Title: Zmym2, Zinc finger MYM-type containing 2 in Rattus norvegicus

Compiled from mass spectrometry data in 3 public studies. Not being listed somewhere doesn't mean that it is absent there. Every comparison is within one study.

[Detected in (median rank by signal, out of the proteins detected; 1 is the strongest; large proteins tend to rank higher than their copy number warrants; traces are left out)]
- heart primordium: no. 1300 of 7200 (1 study)
- primitive heart tube: no. 2100 of 7100 (1 study)
- NR8383 cells: no. 3800 of 6000 (1 study)
- INS-1E cells: no. 5900 of 10000 (1 study)

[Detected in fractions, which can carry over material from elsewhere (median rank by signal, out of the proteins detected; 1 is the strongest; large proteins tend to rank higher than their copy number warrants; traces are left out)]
- INS-1E cells, nucleus: no. 1900 of 9300 (1 study)

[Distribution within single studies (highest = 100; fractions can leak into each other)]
- fractions of INS-1E cells: nucleus 100, membranes 17, whole 12, cytoplasm 3

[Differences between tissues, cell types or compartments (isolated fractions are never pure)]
- Rattus norvegicus INS-1E cells | nucleus vs total lysate | 8.1x higher (n=3)